Proximity interactome of YAP in human LX-2 hepatic stellate cells by BioID

YAP is a transcriptional coactivator at the end of the Hippo pathway that drives hepatic stellate cell activation in liver fibrosis. LX-2 cells, a human hepatic stellate cell line, stably carried a doxycycline-inducible YAP fused to the biotin ligase BirA, or BirA alone as a control. After induction and biotin feeding, proteins near the fusion were biotinylated, captured on streptavidin beads and identified by label-free mass spectrometry.

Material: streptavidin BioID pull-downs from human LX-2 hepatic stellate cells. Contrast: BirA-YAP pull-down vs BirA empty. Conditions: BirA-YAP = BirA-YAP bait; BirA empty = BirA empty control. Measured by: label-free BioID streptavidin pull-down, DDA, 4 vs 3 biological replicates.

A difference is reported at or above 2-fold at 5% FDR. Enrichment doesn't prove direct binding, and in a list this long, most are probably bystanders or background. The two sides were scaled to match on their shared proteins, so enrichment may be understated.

Of 1045 proteins compared, 140 were enriched.

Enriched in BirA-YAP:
gene,description,fold_change,replicates_agreeing
YAP1,Transcriptional coactivator YAP1,390x,4/4
CCDC85C,Coiled-coil domain-containing protein 85C,45x,4/4
MAGI1,"Membrane-associated guanylate kinase, WW and PDZ domain-containing protein 1",31x,4/4
KIAA1217,Sickle tail protein homolog,21x,4/4
PARD3B,Partitioning defective 3 homolog B,16x,4/4
LIMD1,LIM domain-containing protein 1,9.7x,4/4
CIT,Citron Rho-interacting kinase,8.4x,4/4
NF2,Merlin,7.6x,4/4
TMOD3,Tropomodulin-3,7.5x,4/4
TJP1,Tight junction protein 1,6.5x,4/4
BMP2K,BMP-2-inducible protein kinase,6.4x,4/4
RPL36,Large ribosomal subunit protein eL36,6.1x,4/4
SYNPO,Synaptopodin,5.3x,4/4
RPL34,Large ribosomal subunit protein eL34,5.2x,4/4
TJP2,Tight junction protein 2,5.1x,4/4
UACA,Uveal autoantigen with coiled-coil domains and ankyrin repeats,4.8x,4/4
WIPF2,WAS/WASL-interacting protein family member 2,4.8x,4/4
SEC24B,Protein transport protein Sec24B,4.7x,4/4
NCOR2,Nuclear receptor corepressor 2,4.2x,4/4
RPL26,Large ribosomal subunit protein uL24,4.2x,4/4
TXNL1,Thioredoxin-like protein 1,4.1x,4/4
YWHAE,14-3-3 protein epsilon,4.1x,4/4
PPP2R2A,Serine/threonine-protein phosphatase 2A 55 kDa regulatory subunit B alpha isoform,4x,4/4
DAB2,Disabled homolog 2,4x,4/4
BAG3,BAG family molecular chaperone regulator 3,3.9x,4/4
JUN,Transcription factor Jun,3.9x,4/4
PDLIM5,PDZ and LIM domain protein 5,3.9x,4/4
RPL32,Large ribosomal subunit protein eL32,3.8x,4/4
ARHGAP29,Rho GTPase-activating protein 29,3.8x,4/4
RPL35,Large ribosomal subunit protein uL29,3.7x,4/4
RASA1,Ras GTPase-activating protein 1,3.7x,4/4
ATXN2,Ataxin-2,3.6x,4/4
ABLIM1,Actin-binding LIM protein 1,3.5x,4/4
RPL27A,Large ribosomal subunit protein uL15,3.5x,4/4
CC2D1A,Coiled-coil and C2 domain-containing protein 1A,3.4x,4/4
TRIP6,Thyroid receptor-interacting protein 6,3.3x,4/4
HSPA8,Heat shock cognate 71 kDa protein,3.2x,4/4
DVL3,Segment polarity protein dishevelled homolog DVL-3,3.2x,4/4
CBL,E3 ubiquitin-protein ligase CBL,3.1x,3/3
TUT7,Terminal uridylyltransferase 7,3x,4/4
WIPI2,WD repeat domain phosphoinositide-interacting protein 2,3x,4/4
ERC1,ELKS/Rab6-interacting/CAST family member 1,3x,4/4
GIGYF2,GRB10-interacting GYF protein 2,3x,4/4
DDX54,ATP-dependent RNA helicase DDX54,2.9x,4/4
NSA2,Ribosome biogenesis protein NSA2 homolog,2.9x,3/3
VCPIP1,Deubiquitinating protein VCPIP1,2.9x,4/4
CCN1,CCN family member 1,2.9x,4/4
WIPI1,WD repeat domain phosphoinositide-interacting protein 1,2.8x,4/4
POLR1G,DNA-directed RNA polymerase I subunit RPA34,2.8x,3/3
HSPH1,Heat shock protein 105 kDa,2.8x,4/4
HSPA5,Endoplasmic reticulum chaperone BiP,2.7x,4/4
MRTFB,Myocardin-related transcription factor B,2.7x,4/4
FLI1,Friend leukemia integration 1 transcription factor,2.7x,4/4
RPL8,Large ribosomal subunit protein uL2,2.6x,4/4
POLR1F,DNA-directed RNA polymerase I subunit RPA43,2.6x,4/4
SMARCA4,SWI/SNF-related matrix-associated actin-dependent regulator of chromatin subfamily A member 4,2.5x,4/4
PALLD,Palladin,2.5x,4/4
HSPA1B/HSPA1A,Heat shock 70 kDa protein 1B,2.5x,4/4
STK38,Serine/threonine-protein kinase 38,2.4x,3/3
RPL21,Large ribosomal subunit protein eL21,2.4x,4/4
RPL23A,Large ribosomal subunit protein uL23,2.4x,4/4
VCL,Vinculin,2.3x,4/4
RSL1D1,Ribosomal L1 domain-containing protein 1,2.3x,4/4
CPSF6,Cleavage and polyadenylation specificity factor subunit 6,2.3x,4/4
YTHDF2,YTH domain-containing family protein 2,2.3x,4/4
YWHAB,14-3-3 protein beta/alpha,2.3x,4/4
TAOK1,Serine/threonine-protein kinase TAO1,2.3x,4/4
MCCC1,"Methylcrotonoyl-CoA carboxylase subunit alpha, mitochondrial",2.2x,3/3
NEDD1,Protein NEDD1,2.2x,4/4
PHLDB2,Pleckstrin homology-like domain family B member 2,2.2x,4/4
YTHDF3,YTH domain-containing family protein 3,2.2x,3/3
CYLD,Ubiquitin carboxyl-terminal hydrolase CYLD,2.1x,4/4
TGFB1I1,Transforming growth factor beta-1-induced transcript 1 protein,2.1x,4/4
PRRC2A,Protein PRRC2A,2.1x,4/4
ERBIN,Erbin,2.1x,4/4
ZYX,Zyxin,2.1x,4/4
BRD4,Bromodomain-containing protein 4,2.1x,4/4
RPL28,Large ribosomal subunit protein eL28,2.1x,3/3
RAPH1,Ras-associated and pleckstrin homology domains-containing protein 1,2.1x,4/4
RPS6,Small ribosomal subunit protein eS6,2.1x,4/4
RPL7A,Large ribosomal subunit protein eL8,2.1x,4/4
RPS26/RPS26P11,Small ribosomal subunit protein eS26,2.1x,4/4
AP3D1,AP-3 complex subunit delta-1,2.1x,4/4
RPL6,Large ribosomal subunit protein eL6,2.1x,4/4
SERPINB2,Plasminogen activator inhibitor 2,2.1x,4/4
PARVA,Alpha-parvin,2x,4/4
RPL27,Large ribosomal subunit protein eL27,2x,4/4
TAF7,Transcription initiation factor TFIID subunit 7,2x,4/4
UPF1,Regulator of nonsense transcripts 1,2x,3/3
UBAP2L,Ubiquitin-associated protein 2-like,2x,4/4
RPL18A,Large ribosomal subunit protein eL20,2x,4/4
BRIX1,Ribosome biogenesis protein BRX1 homolog,2x,4/4
UBAP2,Ubiquitin-associated protein 2,2x,4/4

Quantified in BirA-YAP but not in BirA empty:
gene_name,protein,replicates_detected
AMOTL2,Angiomotin-like protein 2,4/4
AMOTL1,Angiomotin-like protein 1,4/4
AMOT,Angiomotin,4/4
TP53BP2,Apoptosis-stimulating of p53 protein 2,4/4
MPDZ,Multiple PDZ domain protein,4/4
TEAD1,Transcriptional enhancer factor TEF-1,4/4
PARD3,Partitioning defective 3 homolog,4/4
LATS2,Serine/threonine-protein kinase LATS2,4/4
PALS1,Protein PALS1,4/4
RAPGEF2,Rap guanine nucleotide exchange factor 2,4/4
PATJ,InaD-like protein,4/4
RASSF8,Ras association domain-containing protein 8,4/4
TNRC6A,Trinucleotide repeat-containing gene 6A protein,4/4
RAPGEF6,Rap guanine nucleotide exchange factor 6,4/4
ARID1A,AT-rich interactive domain-containing protein 1A,4/4
NCOA6,Nuclear receptor coactivator 6,4/4
NHERF2,Na(+)/H(+) exchange regulatory cofactor NHE-RF2,4/4
TEAD3,Transcriptional enhancer factor TEF-5,4/4
TNRC6B,Trinucleotide repeat-containing gene 6B protein,4/4
ARID1B,AT-rich interactive domain-containing protein 1B,4/4
NUP98,Nuclear pore complex protein Nup98-Nup96,4/4
LATS1,Serine/threonine-protein kinase LATS1,4/4
RPL37A,Large ribosomal subunit protein eL43,4/4
ARHGAP6,Rho GTPase-activating protein 6,4/4
WASL,Actin nucleation-promoting factor WASL,4/4
CEP85,Centrosomal protein of 85 kDa,4/4
NME2/NME2P1,Nucleoside diphosphate kinase B,4/4
RASSF7,Ras association domain-containing protein 7,4/4
NEDD9,Enhancer of filamentation 1,4/4
PPP1R13L,RelA-associated inhibitor,4/4
RC3H1,Roquin-1,4/4
TAB3,TGF-beta-activated kinase 1 and MAP3K7-binding protein 3,4/4
ENAH,Protein enabled homolog,4/4
SCRIB,Protein scribble homolog,4/4
LZTS3,Leucine zipper putative tumor suppressor 3,4/4
ADAMTS1,A disintegrin and metalloproteinase with thrombospondin motifs 1,4/4
IRS2,Insulin receptor substrate 2,4/4
ARHGEF18,Rho guanine nucleotide exchange factor 18,4/4
ARID5B,AT-rich interactive domain-containing protein 5B,4/4
SEC24A,Protein transport protein Sec24A,4/4
SMARCA2,SWI/SNF-related matrix-associated actin-dependent regulator of chromatin subfamily A member 2,4/4
PTPN23,Tyrosine-protein phosphatase non-receptor type 23,4/4
CPEB4,Cytoplasmic polyadenylation element-binding protein 4,4/4
BCAS3,BCAS3 microtubule associated cell migration factor,4/4
WDR46,WD repeat-containing protein 46,4/4
SEC16A,Protein transport protein Sec16A,4/4
STRIP1,Striatin-interacting protein 1,4/4

Besides the bait itself, the enriched proteins include textbook Hippo pathway components: the angiomotins AMOT, AMOTL1 and AMOTL2, the kinase LATS2, Merlin (NF2), LIMD1 and the DNA-binding partner TEAD1. Many belong to cell-polarity and junctional complexes (PARD3, PALS1, PATJ, MPDZ, TJP1, TJP2, MAGI1), which are known to hold YAP at the membrane. BioID labels proteins within a few nanometres of an overexpressed fusion, so enrichment indicates proximity rather than direct binding.